**Rattus norvegicus Chn1 N-chimaerin**

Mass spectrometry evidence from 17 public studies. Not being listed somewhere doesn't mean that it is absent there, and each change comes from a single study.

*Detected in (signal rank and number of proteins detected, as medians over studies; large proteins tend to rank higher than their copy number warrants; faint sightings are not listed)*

  neurointermediate lobe of pituitary: #2000 of 7400 (2 studies, 1900 to 2100)
  frontal cortex: #2100 of 5800 (2 studies, 1900 to 2300)
  cultured neuronal cells: #2200 of 6300 (1 study)
  nucleus accumbens: #2200 of 5900 (2 studies, 1800 to 2500)
  medial prefrontal cortex: #2200 of 4500 (1 study)
  cerebellar white matter: #2600 of 4900 (1 study)
  hippocampus: #2700 of 4800 (5 studies, 1200 to 3400)
  cerebellum molecular layer: #3500 of 5100 (1 study)
  spinal cord: #4200 of 6600 (3 studies, 3000 to 4500)

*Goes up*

  membrane-enriched fraction of rat L6 myoblast cell line differentiated into myotubes; 7-day myotubes vs undifferentiated myoblasts: 1.8× (n=3)
  rat PC12 cells (total cell lysate); ATG5 knockout vs wild type: 2.4× (n=3)